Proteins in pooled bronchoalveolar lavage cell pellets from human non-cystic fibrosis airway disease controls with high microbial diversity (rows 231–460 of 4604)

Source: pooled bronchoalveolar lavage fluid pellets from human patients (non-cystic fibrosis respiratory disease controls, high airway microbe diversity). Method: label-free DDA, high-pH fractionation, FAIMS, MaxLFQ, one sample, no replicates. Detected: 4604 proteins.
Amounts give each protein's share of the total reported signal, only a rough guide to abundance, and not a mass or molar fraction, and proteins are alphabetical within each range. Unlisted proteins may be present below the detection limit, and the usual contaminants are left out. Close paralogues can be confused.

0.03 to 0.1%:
• 3-ketoacyl-CoA thiolase, mitochondrial (ACAA2)
• Acetyl-CoA acetyltransferase, mitochondrial (ACAT1)
• Lysosomal acid phosphatase (ACP2)
• Actin-related protein 3 (ACTR3)
• Anterior gradient protein 3 (AGR3)
• Aflatoxin B1 aldehyde reductase member 2 (AKR7A2)
• Aldehyde dehydrogenase family 3 member B1 (ALDH3B1)
• Polyunsaturated fatty acid lipoxygenase ALOX15 (ALOX15)
• Apolipoprotein A-IV (APOA4)
• Beta-2-glycoprotein 1 (APOH)
• Rho GDP-dissociation inhibitor 2 (ARHGDIB)
• Complement C1q subcomponent subunit B (C1QB)
• Calreticulin (CALR)
• Calpain-2 catalytic subunit (CAPN2)
• Carbonyl reductase [NADPH] 1 (CBR1)
• Clusterin (CLU)
• UMP-CMP kinase (CMPK1)
• Cytochrome c oxidase subunit 4 isoform 1, mitochondrial (COX4I1)
• Cytochrome c oxidase subunit 5A, mitochondrial (COX5A)
• Cytochrome c oxidase subunit 5B, mitochondrial (COX5B)
• Ceruloplasmin (CP)
• Citrate synthase, mitochondrial (CS)
• Cytochrome P450 4F3 (CYP4F3)
• Spliceosome RNA helicase DDX39B (DDX39B)
• Eukaryotic initiation factor 4A-I (EIF4A1)
• Electron transfer flavoprotein subunit beta (ETFB)
• Fermitin family homolog 3 (FERMT3)
• Flotillin-2 (FLOT2)
• Neutral alpha-glucosidase AB (GANAB)
• Glia maturation factor gamma (GMFG)
• Glutathione peroxidase 1 (GPX1)
• Hemoglobin subunit delta (HBD)
• HLA class I histocompatibility antigen, A alpha chain (HLA-A)
• Peroxisomal multifunctional enzyme type 2 (HSD17B4)
• 10 kDa heat shock protein, mitochondrial (HSPE1)
• Immunoglobulin heavy constant mu (IGHM)
• Inosine-5'-monophosphate dehydrogenase 2 (IMPDH2)
• Integrin alpha-M (ITGAM)
• Importin subunit beta-1 (KPNB1)
• Keratin, type I cytoskeletal 18 (KRT18)
• Cytosol aminopeptidase (LAP3)
• Lysozyme C (LYZ)
• Myeloid leukemia factor 1 (MLF1)
• Major vault protein (MVP)
• Myoferlin (MYOF)
• Nucleosome assembly protein 1-like 1 (NAP1L1)
• Nicastrin (NCSTN)
• Protein Niban 1 (NIBAN1)
• Ubiquitinyl hydrolase 1 (OTUB1)
• Phosphoglycerate mutase 1 (PGAM1)
• 6-phosphogluconolactonase (PGLS)
• Membrane-associated progesterone receptor component 1 (PGRMC1)
• Proteasome activator complex subunit 1 (PSME1)
• Proteasome inhibitor PI31 subunit (PSMF1)
• Proline-serine-threonine phosphatase-interacting protein 2 (PSTPIP2)
• Tyrosine-protein phosphatase non-receptor type 6 (PTPN6)
• Ras-related protein Rab-27A (RAB27A)
• Rho-related GTP-binding protein RhoG (RHOG)
• Aminopeptidase B (RNPEP)
• Large ribosomal subunit protein eL18 (RPL18)
• Small ribosomal subunit protein uS5 (RPS2)
• Ubiquitin-ribosomal protein eS31 fusion protein (RPS27A)
• Small ribosomal subunit protein eS1 (RPS3A)
• Small ribosomal subunit protein eS4, X isoform (RPS4X)
• RuvB-like 2 (RUVBL2)
• Protein S100-P (S100P)
• Deoxynucleoside triphosphate triphosphohydrolase SAMHD1 (SAMHD1)
• Lysosome membrane protein 2 (SCARB2)
• Mitochondrial adenyl nucleotide antiporter SLC25A24 (SLC25A24)
• Sulfotransferase 1A1 (SULT1A1)
• Protein THEMIS2 (THEMIS2)
• Thymidine phosphorylase (TYMP)
• Cytochrome b-c1 complex subunit 2, mitochondrial (UQCRC2)
• Vasodilator-stimulated phosphoprotein (VASP)
• Synaptic vesicle membrane protein VAT-1 homolog (VAT1)

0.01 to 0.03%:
• Very long-chain specific acyl-CoA dehydrogenase, mitochondrial (ACADVL)
• Aconitate hydratase, mitochondrial (ACO2)
• Long-chain-fatty-acid--CoA ligase 1 (ACSL1)
• Neuroblast differentiation-associated protein AHNAK (AHNAK)
• Aldo-keto reductase family 1 member C1 (AKR1C1)
• Aldo-keto reductase family 1 member C2 (AKR1C2)
• Arachidonate 5-lipoxygenase-activating protein (ALOX5AP)
• Aminopeptidase N (ANPEP)
• Adenine phosphoribosyltransferase (APRT)
• ADP-ribosylation factor 1 (ARF1)
• ADP-ribosylation factor 4 (ARF4)
• Rho GTPase-activating protein 9 (ARHGAP9)
• Actin-related protein 2/3 complex subunit 1B (ARPC1B)
• Actin-related protein 2/3 complex subunit 5 (ARPC5)
• ATP synthase F(1) complex subunit gamma, mitochondrial (ATP5F1C)
• ATP synthase F(1) complex subunit epsilon, mitochondrial (ATP5F1E)
• ATP synthase F(0) complex subunit e, mitochondrial (ATP5ME)
• ATP synthase peripheral stalk subunit d, mitochondrial (ATP5PD)
• V-type proton ATPase subunit d 1 (ATP6V0D1)
• Beta-2-microglobulin (B2M)
• C3/C5 convertase (B4E1Z4)
• Biliverdin reductase A (BLVRA)
• BPI fold-containing family A member 1 (BPIFA1)
• BPI fold-containing family B member 2 (BPIFB2)
• C5a anaphylatoxin chemotactic receptor 1 (C5AR1)
• Cathelicidin antimicrobial peptide (CAMP)
• F-actin-capping protein subunit alpha-1 (CAPZA1)
• F-actin-capping protein subunit alpha-2 (CAPZA2)
• Leukocyte surface antigen CD47 (CD47)
• HLA class II histocompatibility antigen gamma chain (CD74)
• Cytosolic non-specific dipeptidase (CNDP2)
• Coronin-1C (CORO1C)
• Coronin-7 (CORO7)
• Copine-1 (CPNE1)
• Exportin-2 (CSE1L)
• Cystatin-B (CSTB)
• Cytochrome c1, heme protein, mitochondrial (CYC1)
• Sterol 26-hydroxylase, mitochondrial (CYP27A1)
• Neutrophil defensin 3 (DEFA3)
• Dehydrogenase/reductase SDR family member 7 (DHRS7)
• Dihydrolipoyllysine-residue acetyltransferase component of pyruvate dehydrogenase complex, mitochondrial (DLAT)
• Dihydrolipoyllysine-residue succinyltransferase component of 2-oxoglutarate dehydrogenase complex, mitochondrial (DLST)
• Scavenger receptor cysteine-rich domain-containing protein DMBT1 (DMBT1)
• Cytoplasmic dynein 1 heavy chain 1 (DYNC1H1)
• Dysferlin (DYSF)
• Delta(3,5)-Delta(2,4)-dienoyl-CoA isomerase, mitochondrial (ECH1)
• Endoplasmic reticulum resident protein 44 (ERP44)
• Electron transfer flavoprotein subunit alpha, mitochondrial (ETFA)
• Ficolin-1 (FCN1)
• Fibrinogen gamma chain (FGG)
• Flotillin-1 (FLOT1)
• Glucose-6-phosphate 1-dehydrogenase (G6PD)
• 1,4-alpha-glucan-branching enzyme (GBE1)
• Guanine nucleotide-binding protein G(q) subunit alpha (GNAQ)
• Guanine nucleotide-binding protein G(I)/G(S)/G(T) subunit beta-1 (GNB1)
• Glucose-6-phosphate isomerase (GPI)
• Glutathione reductase, mitochondrial (GSR)
• Glutathione S-transferase omega-1 (GSTO1)
• Histone H2A type 1-B/E (H2AC4)
• Adenosine 5'-monophosphoramidase HINT1 (HINT1)
• Hexokinase-3 (HK3)
• HLA class II histocompatibility antigen, DQ beta 1 chain (HLA-DQB1)
• Hydroxymethylglutaryl-CoA lyase, mitochondrial (HMGCL)
• Heme oxygenase 2 (HMOX2)
• Heterogeneous nuclear ribonucleoproteins A2/B1 (HNRNPA2B1)
• Heterogeneous nuclear ribonucleoprotein M (HNRNPM)
• 3-hydroxyacyl-CoA dehydrogenase type-2 (HSD17B10)
• Isoleucine--tRNA ligase, mitochondrial (IARS2)
• Immunoglobulin heavy constant alpha 2 (IGHA2)
• Immunoglobulin heavy variable 3-49 (IGHV3-49)
• Immunoglobulin heavy variable 3-9 (IGHV3-9)
• Immunoglobulin heavy variable 5-51 (IGHV5-51)
• Immunoglobulin kappa variable 1-39 (IGKV1-39)
• Immunoglobulin kappa variable 3D-15 (IGKV3D-15)
• Integrin beta-1 (ITGB1)
• Inter-alpha-trypsin inhibitor heavy chain H1 (ITIH1)
• Inter-alpha-trypsin inhibitor heavy chain H4 (ITIH4)
• Intelectin-1 (ITLN1)
• Far upstream element-binding protein 2 (KHSRP)
• Kininogen-1 (KNG1)
• Keratin, type II cytoskeletal 7 (KRT7)
• Lysosome-associated membrane glycoprotein 1 (LAMP1)
• LIM and SH3 domain protein 1 (LASP1)
• Lysosomal acid lipase/cholesteryl ester hydrolase (LIPA)
• Vesicular integral-membrane protein VIP36 (LMAN2)
• Lamin-B1 (LMNB1)
• Macrophage migration inhibitory factor (MIF)
• C-1-tetrahydrofolate synthase, cytoplasmic (MTHFD1)
• Myosin light chain 1/3, skeletal muscle isoform (MYL1)
• Myosin regulatory light chain 12B (MYL12B)
• Unconventional myosin-If (MYO1F)
• N-acetylneuraminate-9-phosphate synthase (NANS)
• Neutrophil cytosol factor 1 (NCF1)
• NADH dehydrogenase [ubiquinone] 1 alpha subcomplex subunit 3 (NDUFA3)
• NADH dehydrogenase [ubiquinone] flavoprotein 2, mitochondrial (NDUFV2)
• Protein NipSnap homolog 2 (NIPSNAP2)
• Normal mucosa of esophagus-specific gene 1 protein (NMES1)
• NAD(P) transhydrogenase, mitochondrial (NNT)
• GTPase NRas (NRAS)
• 2-oxoglutarate dehydrogenase complex component E1 (OGDH)
• Programmed cell death 6-interacting protein (PDCD6IP)
• Protein disulfide-isomerase A4 (PDIA4)
• Prohibitin 1 (PHB1)
• Protein PML (PML)
• Serum paraoxonase/arylesterase 1 (PON1)
• Serine/threonine-protein phosphatase 2A 65 kDa regulatory subunit A alpha isoform (PPP2R1A)
• Peroxiredoxin-2 (PRDX2)
• Peroxiredoxin-6 (PRDX6)
• Glucosidase 2 subunit beta (PRKCSH)
• 26S proteasome non-ATPase regulatory subunit 4 (PSMD4)
• Polypyrimidine tract-binding protein 1 (PTBP1)
• Prostaglandin E synthase 3 (PTGES3)
• Glycogen phosphorylase, liver form (PYGL)
• Ras-related protein Rab-11B (RAB11B)
• Ras-related protein Rab-14 (RAB14)
• Guanine nucleotide exchange factor MSS4 (RABIF)
• Small ribosomal subunit protein RACK1 (RACK1)
• GTP-binding nuclear protein Ran (RAN)
• Large ribosomal subunit protein uL5 (RPL11)
• Large ribosomal subunit protein eL15 (RPL15)
• Large ribosomal subunit protein eL19 (RPL19)
• Large ribosomal subunit protein eL24 (RPL24)
• Large ribosomal subunit protein eL31 (RPL31)
• Large ribosomal subunit protein eL6 (RPL6)
• Large ribosomal subunit protein eL8 (RPL7A)
• Small ribosomal subunit protein eS10 (RPS10)
• Small ribosomal subunit protein uS13 (RPS18)
• Small ribosomal subunit protein uS3 (RPS3)
• Small ribosomal subunit protein eS8 (RPS8)
• Small ribosomal subunit protein uS4 (RPS9)
• Radial spoke head 1 homolog (RSPH1)
• Radial spoke head protein 4 homolog A (RSPH4A)
• Radial spoke head protein 9 homolog (RSPH9)
• Saccharopine dehydrogenase-like oxidoreductase (SCCPDH)
• Vesicle-trafficking protein SEC22b (SEC22B)
• Septin-9 (SEPTIN9)
• Antithrombin-III (SERPINC1)
• Surfactant protein C (SFTPC)
• Transgelin-2 (TAGLN2)
• Transaldolase (TALDO1)
• Tapasin (TAPBP)
• Transmembrane emp24 domain-containing protein 9 (TMED9)
• Transmembrane protein 205 (TMEM205)
• Triosephosphate isomerase (TPI1)
• Translin (TSN)
• Translocator protein (TSPO)
• Tubulin beta-3 chain (TUBB3)
• TYRO protein tyrosine kinase-binding protein (TYROBP)
• Ubiquitin-like modifier-activating enzyme 1 (UBA1)
• UDP-glucose 6-dehydrogenase (UGDH)
• Cytochrome b-c1 complex subunit 7 (UQCRB)
• Vacuolar protein sorting-associated protein 4B (VPS4B)
• Tryptophan--tRNA ligase, cytoplasmic (WARS1)
• 14-3-3 protein beta/alpha (YWHAB)
• 14-3-3 protein epsilon (YWHAE)